**Homo sapiens Mitogen-activated protein kinase kinase kinase 14 (MAP3K14)**

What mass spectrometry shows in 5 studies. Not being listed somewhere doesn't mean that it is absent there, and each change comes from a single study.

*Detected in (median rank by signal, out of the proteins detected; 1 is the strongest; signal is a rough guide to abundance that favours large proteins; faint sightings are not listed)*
hematopoietic stem cells [no. 580 of 3500 (1 study)]
imBMEP-A cells [no. 1100 of 3500 (1 study)]
A549 cells (Homo sapiens with Severe acute respiratory syndrome coronavirus 2) [no. 1500 of 3600 (1 study)]
kidney organoids [no. 2900 of 4200 (1 study)]

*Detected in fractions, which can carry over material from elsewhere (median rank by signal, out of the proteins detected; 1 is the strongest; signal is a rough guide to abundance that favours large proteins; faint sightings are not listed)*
angular gyrus, sarkosyl-insoluble fraction [no. 980 of 4000 (1 study)]

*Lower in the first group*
day 11 vs day 7 of culture [human hematopoietic stem cells cultured ex vivo]: 20× (n=4)
serum-free substitute vs fetal bovine serum at seeding, 3 weeks culture [3D spheroids of primary human hepatocytes]: quantified only in FBS week 3 (n=4)
day 7 vs day 0 of differentiation [human imBMEP-A immortalized bone marrow erythroid progenitor cells]: 4.4× (n=8)